CDX1 (Homeobox protein CDX-1), Homo sapiens

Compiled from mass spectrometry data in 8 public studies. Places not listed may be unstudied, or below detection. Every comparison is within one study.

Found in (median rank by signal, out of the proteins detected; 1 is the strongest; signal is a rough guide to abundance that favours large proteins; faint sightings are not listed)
- colorectal adenoma [no. 2600 of 5200 (2 studies, 1600 to 3600)]
- SW1463 cells [no. 3700 of 8600 (1 study)]
- patient-derived tumoroids [no. 3700 of 6600 (1 study)]
- GP2d cells [no. 4200 of 6200 (1 study)]
- transplanted colon organoids [no. 4600 of 6700 (1 study)]
- colon organoids [no. 5200 of 7500 (1 study)]
- LS1034 cells [no. 5300 of 7900 (1 study)]

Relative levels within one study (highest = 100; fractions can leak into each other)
- fractions of MDA-MB-231 cells: motile vesicles 100, large extracellular vesicles 52, blebbisomes 11

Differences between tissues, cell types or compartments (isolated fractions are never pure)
- extracellular vesicles from human MDA-MB-231 breast cancer cells | MoVes vs small EVs | quantified only in MoVes (n=3)